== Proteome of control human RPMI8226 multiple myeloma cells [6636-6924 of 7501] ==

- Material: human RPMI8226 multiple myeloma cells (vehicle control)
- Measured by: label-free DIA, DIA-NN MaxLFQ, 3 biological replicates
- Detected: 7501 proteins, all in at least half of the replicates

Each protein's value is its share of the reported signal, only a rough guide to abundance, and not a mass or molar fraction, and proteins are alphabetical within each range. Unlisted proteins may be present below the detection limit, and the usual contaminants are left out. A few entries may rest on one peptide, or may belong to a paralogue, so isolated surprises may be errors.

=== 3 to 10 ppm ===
Gene,Description
AGGF1,Angiogenic factor with G patch and FHA domains 1
AP5M1,AP-5 complex subunit mu-1
ATP13A3,Polyamine-transporting ATPase 13A3
B3GNT2,"N-acetyllactosaminide beta-1,3-N-acetylglucosaminyltransferase 2"
BCLAF3,BCLAF1 and THRAP3 family member 3
FAM83D,Protein FAM83D
GNB4,Guanine nucleotide-binding protein subunit beta-4
ITFG2,KICSTOR complex protein ITFG2
KMT2D,Histone-lysine N-methyltransferase 2D
MAN2B2,Epididymis-specific alpha-mannosidase
MKNK2,MAP kinase-interacting serine/threonine-protein kinase 2
MTFR1,Mitochondrial fission regulator 1
MTMR10,Myotubularin-related protein 10
OFD1,Centriole and centriolar satellite protein OFD1
OSBPL2,Oxysterol-binding protein-related protein 2
OSBPL7,Oxysterol-binding protein-related protein 7
RBL2,Retinoblastoma-like protein 2
SARM1,NAD(+) hydrolase SARM1
SIN3B,Paired amphipathic helix protein Sin3b
SPRYD3,SPRY domain-containing protein 3
TEAD4,Transcriptional enhancer factor TEF-3
TRMT2B,tRNA (uracil-5-)-methyltransferase homolog B
USP30,Ubiquitin carboxyl-terminal hydrolase 30
ZDHHC18,Palmitoyltransferase ZDHHC18
ZZZ3,ZZ-type zinc finger-containing protein 3

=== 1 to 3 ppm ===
Gene,Protein name
ABHD4,(Lyso)-N-acylphosphatidylethanolamine lipase
ADAM23,Disintegrin and metalloproteinase domain-containing protein 23
AGTPBP1,Cytosolic carboxypeptidase 1
ALAS1,"5-aminolevulinate synthase, non-specific, mitochondrial"
ALCAM,CD166 antigen
AMBRA1,Activating molecule in BECN1-regulated autophagy protein 1
AMN1,Protein AMN1 homolog
ANKRD46,Ankyrin repeat domain-containing protein 46
ANXA1,Annexin A1
AP5Z1,AP-5 complex subunit zeta-1
APOBR,Apolipoprotein B receptor
ARMC7,Armadillo repeat-containing protein 7
ARRB1,Beta-arrestin-1
ATG4C,Cysteine protease ATG4C
ATP13A2,Polyamine-transporting ATPase 13A2
ATP1B1,Sodium/potassium-transporting ATPase subunit beta-1
ATP5MJ,"ATP synthase F(0) complex subunit j, mitochondrial"
ATRIP,ATR-interacting protein
ATXN1L,Ataxin-1-like
B3GLCT,"Beta-1,3-glucosyltransferase"
BCL2L12,Bcl-2-like protein 12
BCL9L,B-cell CLL/lymphoma 9-like protein
BICRA,BRD4-interacting chromatin-remodeling complex-associated protein
BLZF1,Golgin-45
BRAF,Serine/threonine-protein kinase B-raf
C18orf21,UPF0711 protein C18orf21
C1orf198,Uncharacterized protein C1orf198
C1orf43,Protein C1orf43
C3AR1,C3a anaphylatoxin chemotactic receptor
CARD10,Caspase recruitment domain-containing protein 10
CCDC28B,Coiled-coil domain-containing protein 28B
CCDC32,Coiled-coil domain-containing protein 32
CD180,CD180 antigen
CDC42BPG,Serine/threonine-protein kinase MRCK gamma
CDC6,Cell division control protein 6 homolog
CDCA7,Cell division cycle-associated protein 7
CEACAM1,Cell adhesion molecule CEACAM1
CENPB,Major centromere autoantigen B
CENPK,Centromere protein K
CENPT,Centromere protein T
CEP104,Centrosomal protein of 104 kDa
CEP131,Centrosomal protein of 131 kDa
CEP192,Centrosomal protein of 192 kDa
CHD6,Chromodomain-helicase-DNA-binding protein 6
CHI3L1,Chitinase-3-like protein 1
CHRAC1,Chromatin accessibility complex protein 1
CKS2,Cyclin-dependent kinases regulatory subunit 2
CLASRP,CLK4-associating serine/arginine rich protein
CLEC16A,Protein CLEC16A
CNOT6,CCR4-NOT transcription complex subunit 6
COMMD8,COMM domain-containing protein 8
COTL1,Coactosin-like protein
COX6C,Cytochrome c oxidase subunit 6C
COX7B,"Cytochrome c oxidase subunit 7B, mitochondrial"
CTNNA2,Catenin alpha-2
DAAM1,Disheveled-associated activator of morphogenesis 1
DALRD3,DALR anticodon-binding domain-containing protein 3
DHRS3,Short-chain dehydrogenase/reductase 3
DHX40,Probable ATP-dependent RNA helicase DHX40
DPH3,Diphthamide biosynthesis protein 3
DYNC2I2,Cytoplasmic dynein 2 intermediate chain 2
E2F8,Transcription factor E2F8
EFR3A,Protein EFR3 homolog A
EHHADH,Peroxisomal bifunctional enzyme
EIF4EBP2,Eukaryotic translation initiation factor 4E-binding protein 2
ELK1,ETS domain-containing protein Elk-1
ELOVL1,Very long chain fatty acid elongase 1
EOLA1/EOLA2,Protein EOLA1
EPG5,Ectopic P granules protein 5 homolog
ERCC6,DNA excision repair protein ERCC-6
ERO1B,ERO1-like protein beta
FAAH2,Fatty-acid amide hydrolase 2
FADD,FAS-associated death domain protein
FAM76B,Protein FAM76B
FBRSL1,Fibrosin-1-like protein
FCHO2,F-BAR domain only protein 2
FCRLA,Fc receptor-like A
FIGLA,Factor in the germline alpha
FMNL3,Formin-like protein 3
FPGT,Fucose-1-phosphate guanylyltransferase
G0S2,G0/G1 switch protein 2
GALNT3,Polypeptide N-acetylgalactosaminyltransferase 3
GGNBP2,Gametogenetin-binding protein 2
GNAI1,Guanine nucleotide-binding protein G(i) subunit alpha-1
GOLGA1,Golgin subfamily A member 1
GPBP1L1,Vasculin-like protein 1
GPSM1,G-protein-signaling modulator 1
GSTT1,Glutathione S-transferase theta-1
GTF3A,Transcription factor IIIA
HAUS7,HAUS augmin-like complex subunit 7
HCFC2,Host cell factor 2
HDAC8,Histone deacetylase 8
HECA,Headcase protein homolog
HIVEP3,Transcription factor HIVEP3
HMBOX1,Homeobox-containing protein 1
HOMEZ,Homeobox and leucine zipper protein Homez
IFT22,Intraflagellar transport protein 22 homolog
IGSF10,Immunoglobulin superfamily member 10
ING5,Inhibitor of growth protein 5
ITGA5,Integrin alpha-5
ITGAM,Integrin alpha-M
JADE2,E3 ubiquitin-protein ligase Jade-2
JMJD4,2-oxoglutarate and iron-dependent oxygenase JMJD4
JUN,Transcription factor Jun
KCTD18,BTB/POZ domain-containing protein KCTD18
KDELR2,ER lumen protein-retaining receptor 2
KIAA1191,Putative monooxygenase p33MONOX
KLHDC3,Kelch domain-containing protein 3
KLHDC4,Kelch domain-containing protein 4
KLHL9,Kelch-like protein 9
KRT19,"Keratin, type I cytoskeletal 19"
L3HYPDH,Trans-3-hydroxy-L-proline dehydratase
LEPROTL1,Leptin receptor overlapping transcript-like 1
LMBRD2,G-protein coupled receptor-associated protein LMBRD2
LMF1,Lipase maturation factor 1
LRP8,Low-density lipoprotein receptor-related protein 8
LRRC1,Leucine-rich repeat-containing protein 1
LRRC26,Leucine-rich repeat-containing protein 26
LRRC42,Leucine-rich repeat-containing protein 42
MAP2K5,Dual specificity mitogen-activated protein kinase kinase 5
METTL2B,tRNA N(3)-cytidine methyltransferase METTL2B
MGRN1,E3 ubiquitin-protein ligase MGRN1
MINDY2,Ubiquitin carboxyl-terminal hydrolase MINDY-2
MISP3,Uncharacterized protein MISP3
MPV17L2,Mpv17-like protein 2
MRNIP,MRN complex-interacting protein
MTMR3,"Phosphatidylinositol-3,5-bisphosphate 3-phosphatase MTMR3"
MTNAP1,Mitochondrial nucleoid-associated protein 1
MTRF1L,"Peptide chain release factor 1-like, mitochondrial"
MTRR,Methionine synthase reductase
MX1,Interferon-induced GTP-binding protein Mx1
MYH14,Myosin-14
NCOA6,Nuclear receptor coactivator 6
NCOA7,Nuclear receptor coactivator 7
NEIL2,Endonuclease 8-like 2
NEK4,Serine/threonine-protein kinase Nek4
NFAT5,Nuclear factor of activated T-cells 5
NFIX,Nuclear factor 1 X-type
NPRL2,GATOR1 complex protein NPRL2
NR2C1,Nuclear receptor subfamily 2 group C member 1
NUDT18,8-oxo-dGDP phosphatase NUDT18
OCIAD2,OCIA domain-containing protein 2
PABIR2,PABIR family member 2
PARD6A,Partitioning defective 6 homolog alpha
PASK,PAS domain-containing serine/threonine-protein kinase
PDE8A,"High affinity cAMP-specific and IBMX-insensitive 3',5'-cyclic phosphodiesterase 8A"
PHF20,PHD finger protein 20
PHF20L1,PHD finger protein 20-like protein 1
PHF21A,PHD finger protein 21A
PICK1,PRKCA-binding protein
PIK3IP1,Phosphoinositide-3-kinase-interacting protein 1
PKP4,Plakophilin-4
PLEKHA3,Pleckstrin homology domain-containing family A member 3
PLEKHH3,Pleckstrin homology domain-containing family H member 3
PLSCR1,Phospholipid scramblase 1
PLXND1,Plexin-D1
POC5,Centrosomal protein POC5
PODXL2,Podocalyxin-like protein 2
POLM,DNA-directed DNA/RNA polymerase mu
POM121,Nuclear envelope pore membrane protein POM 121
POMT1,Protein O-mannosyl-transferase 1
POU2F2,"POU domain, class 2, transcription factor 2"
PPM1H,Protein phosphatase 1H
PPP1R12C,Protein phosphatase 1 regulatory subunit 12C
PRR3,Proline-rich protein 3
PSEN2,Presenilin-2
PTP4A1,Protein tyrosine phosphatase type IVA 1
PTTG1,Securin
PXMP2,Peroxisomal membrane protein 2
PXN,Paxillin
RAB12,Ras-related protein Rab-12
RAB28,Ras-related protein Rab-28
RALGAPA1,Ral GTPase-activating protein subunit alpha-1
RB1CC1,RB1-inducible coiled-coil protein 1
RBBP8,DNA endonuclease RBBP8
RBFA,"Putative ribosome-binding factor A, mitochondrial"
RBM41,RNA-binding protein 41
RCAN1,Calcipressin-1
RCBTB2,RCC1 and BTB domain-containing protein 2
RCHY1,RING finger and CHY zinc finger domain-containing protein 1
RETREG2,Reticulophagy regulator 2
RFFL,E3 ubiquitin-protein ligase rififylin
RHOB,Rho-related GTP-binding protein RhoB
RIPK3,Receptor-interacting serine/threonine-protein kinase 3
RNF141,RING finger protein 141
RPGR,X-linked retinitis pigmentosa GTPase regulator
RUNDC1,RUN domain-containing protein 1
S100PBP,S100P-binding protein
SCAPER,S phase cyclin A-associated protein in the endoplasmic reticulum
SELENOK,Selenoprotein K
SEMA4C,Semaphorin-4C
SERPINB8,Serpin B8
SETD1B,Histone-lysine N-methyltransferase SETD1B
SFR1,Swi5-dependent recombination DNA repair protein 1 homolog
SGSM3,Small G protein signaling modulator 3
SH2B1,SH2B adapter protein 1
SHARPIN,Sharpin
SHKBP1,SH3KBP1-binding protein 1
SIRPB1,Signal-regulatory protein beta-1
SKI,Ski oncogene
SKP2,S-phase kinase-associated protein 2
SLBP,Histone RNA hairpin-binding protein
SLC20A2,Sodium-dependent phosphate transporter 2
SLC25A14,Brain mitochondrial carrier protein 1
SLC25A42,Mitochondrial coenzyme A transporter SLC25A42
SLC29A2,Equilibrative nucleoside transporter 2
SLC39A9,Zinc transporter ZIP9
SMUG1,Single-strand selective monofunctional uracil DNA glycosylase
SOS1,Son of sevenless homolog 1
SREBF2,Sterol regulatory element-binding protein 2
SREK1IP1,Protein SREK1IP1
STIM2,Stromal interaction molecule 2
TATDN2,3'-5' RNA nuclease TATDN2
TBC1D25,TBC1 domain family member 25
TBC1D8B,TBC1 domain family member 8B
TCHP,Trichoplein keratin filament-binding protein
TERF1,Telomeric repeat-binding factor 1
TEX2,Testis-expressed protein 2
TGFBR1,TGF-beta receptor type-1
TMEM120B,Transmembrane protein 120B
TMEM129,E3 ubiquitin-protein ligase TM129
TMEM138,Transmembrane protein 138
TMEM175,Endosomal/lysosomal proton channel TMEM175
TMEM219,Insulin-like growth factor-binding protein 3 receptor
TMEM238,Transmembrane protein 238
TMEM50A,Transmembrane protein 50A
TMEM62,Transmembrane protein 62
TMEM9,Proton-transporting V-type ATPase complex assembly regulator TMEM9
TMTC3,Protein O-mannosyl-transferase TMTC3
TNFRSF10B,Tumor necrosis factor receptor superfamily member 10B
TNKS,Poly [ADP-ribose] polymerase tankyrase-1
TOMM5,Mitochondrial import receptor subunit TOM5 homolog
TOR4A,Torsin-4A
TPST1,Protein-tyrosine sulfotransferase 1
TRDMT1,tRNA (cytosine(38)-C(5))-methyltransferase
TRPS1,Zinc finger transcription factor Trps1
TTC7A,Tetratricopeptide repeat protein 7A
TUBB4A,Tubulin beta-4A chain
TYW3,tRNA wybutosine-synthesizing protein 3 homolog
UBAC2,Ubiquitin-associated domain-containing protein 2
UBE3B,Ubiquitin-protein ligase E3B
UBN1,Ubinuclein-1
UBTD1,Ubiquitin domain-containing protein 1
ULK1,Serine/threonine-protein kinase ULK1
UNC5C,Netrin receptor UNC5C
UQCR11,Cytochrome b-c1 complex subunit 10
USP38,Ubiquitin carboxyl-terminal hydrolase 38
VAT1,Synaptic vesicle membrane protein VAT-1 homolog
WRN,Bifunctional 3'-5' exonuclease/ATP-dependent helicase WRN
XRCC3,DNA repair protein XRCC3
YIPF1,Protein YIPF1
ZC3H12A,Endoribonuclease ZC3H12A
ZFYVE27,Protrudin
ZHX3,Zinc fingers and homeoboxes protein 3
ZNF121,Zinc finger protein 121
ZNF264,Zinc finger protein 264
ZNF296,Zinc finger protein 296
ZNF316,Zinc finger protein 316
ZNF385A,Zinc finger protein 385A
ZNF507,Zinc finger protein 507
ZNF551,Zinc finger protein 551
ZNF580,Zinc finger protein 580
ZNF652,Zinc finger protein 652
ZNHIT3,Zinc finger HIT domain-containing protein 3